EMD, EMD protein in Bos taurus [Q3SX08]

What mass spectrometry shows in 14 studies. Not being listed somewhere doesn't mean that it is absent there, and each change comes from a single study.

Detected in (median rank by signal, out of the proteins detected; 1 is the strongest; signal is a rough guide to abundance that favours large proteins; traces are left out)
myoblasts | no. 400 of 4800 (1 study)
testis | no. 470 of 4400 (1 study)
cumulus cells | no. 490 of 2100 (1 study)
rumen epithelium | no. 620 of 3000 (1 study)
granulosa cells | no. 940 of 4100 (1 study)
corpus luteum | no. 660 of 1700 (1 study)
arcuate nucleus | no. 1300 of 4300 (1 study)
anterior pituitary | no. 1200 of 3800 (1 study)
kidney | no. 1500 of 5200 (1 study)
blastocyst | no. 1000 of 2200 (2 studies, 870 to 1200)
4-6 cell embryo | no. 940 of 1600 (1 study)
embryo | no. 1200 of 1700 (1 study)

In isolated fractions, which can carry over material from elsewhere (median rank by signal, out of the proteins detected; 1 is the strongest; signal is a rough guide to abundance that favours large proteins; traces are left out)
endometrium, decellularized extracellular matrix | no. 350 of 1900 (1 study)
ovarian cortex, decellularized extracellular matrix | no. 530 of 1900 (1 study)
ovarian medulla, decellularized extracellular matrix | no. 600 of 2200 (1 study)
oviduct, decellularized extracellular matrix | no. 650 of 2500 (1 study)
heart, mitochondria | no. 810 of 3500 (1 study)

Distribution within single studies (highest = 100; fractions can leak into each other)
endometrium decellularized extracellular matrix 100, ovarian cortex decellularized extracellular matrix 56, ovarian medulla decellularized extracellular matrix 56, oviduct decellularized extracellular matrix 50

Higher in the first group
conventional differentiation medium vs undifferentiated myoblasts in myoblast medium — primary bovine myoblast lines derived from skeletal muscle and expanded in culture — 1.5× (n=2)

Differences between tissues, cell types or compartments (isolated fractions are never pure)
endometrium vs oviduct — Bos taurus decellularized extracellular matrix — 2× higher (n=10)